## SAUSA300_0798 (Lipoprotein) in Staphylococcus aureus

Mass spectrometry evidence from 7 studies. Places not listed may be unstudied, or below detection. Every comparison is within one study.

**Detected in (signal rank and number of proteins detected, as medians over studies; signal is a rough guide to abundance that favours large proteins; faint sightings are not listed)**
- cultured cells: #430 of 1400 (6 studies, 190 to 1000)

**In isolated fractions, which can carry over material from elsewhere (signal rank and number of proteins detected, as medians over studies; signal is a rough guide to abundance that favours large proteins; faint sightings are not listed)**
- cultured cells, culture medium: #230 of 1400 (1 study)

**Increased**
- cefazolin (16 µg/mL) vs untreated — Staphylococcus aureus USA300 JE2 cultures in BHI broth — 1.6x (n=3)
- growth on bovine serum vs growth on BHI — Staphylococcus aureus JE2 (MRSA) cultures grown on agar — 61x (n=5)
- growth in milk vs growth on BHI — Staphylococcus aureus JE2 (MRSA) cultures grown on agar — 36x (n=5)

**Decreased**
- 6 h vs 3 h of growth — cells of Staphylococcus aureus USA300 LAC grown in TSB — 2.1x (n=4)
- 16 h vs 3 h of growth — cells of Staphylococcus aureus USA300 LAC grown in TSB — 2.4x (n=4)
- growth in milk vs growth on bovine serum — Staphylococcus aureus JE2 (MRSA) cultures grown on agar — 1.6x (n=5)